## SPAC513.02, Probable phosphatase SPAC513.02, Schizosaccharomyces pombe

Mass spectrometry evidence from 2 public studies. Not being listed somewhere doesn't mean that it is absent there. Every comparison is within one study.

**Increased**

* phosphate-free medium for 4 h vs before starvation [Schizosaccharomyces pombe whole-cell lysates]: 3.4×
* phosphate-free medium for 8 h vs before starvation [Schizosaccharomyces pombe whole-cell lysates]: 7.8×
* phosphate-free medium for 12 h vs before starvation [Schizosaccharomyces pombe whole-cell lysates]: 8.6×
* phosphate-free medium for 24 h vs before starvation [Schizosaccharomyces pombe whole-cell lysates]: 9.6×
* phosphate starvation for 12 h vs phosphate-replete medium [culture medium of Schizosaccharomyces pombe cells grown in defined synthetic medium for 12 h]: 1.9× (n=3)